== Fecal short-chain fatty acids in germ-free versus conventionally raised mice given carboxymethylcellulose ==

Germ-free and conventionally raised mice both received carboxymethylcellulose (CMC), a cellulose-derived thickener and emulsifier widely used in processed food. Fecal short-chain fatty acids were measured by gas chromatography–mass spectrometry. These acids come mostly from microbial fermentation, so germ-free animals show what remains without bacteria.

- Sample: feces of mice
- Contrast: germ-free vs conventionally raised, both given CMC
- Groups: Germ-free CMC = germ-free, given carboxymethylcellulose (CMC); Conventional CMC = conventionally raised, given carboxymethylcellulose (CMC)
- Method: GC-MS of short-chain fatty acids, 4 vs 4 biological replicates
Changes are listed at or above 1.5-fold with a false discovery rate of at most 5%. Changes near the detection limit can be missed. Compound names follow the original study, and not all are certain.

Of 7 compounds compared, 1 was higher and 5 lower in “Germ-free CMC” than in “Conventional CMC”.

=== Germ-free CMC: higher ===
name	fold	replicates_agreeing
Heptanoic acid	3.1-fold	4/4

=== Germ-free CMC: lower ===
molecule	fold	replicates_agreeing
Butyric acid	350-fold	4/4
Valeric acid	120-fold	4/4
Propionic acid	40-fold	4/4
Acetic acid	27-fold	4/4
Isovaleric acid	8.7-fold	4/4

Butyric and valeric acids fall the most, with propionic, acetic and isovaleric acids also much lower, which fits their production by gut bacteria. Heptanoic acid, a trace component, is higher in germ-free feces.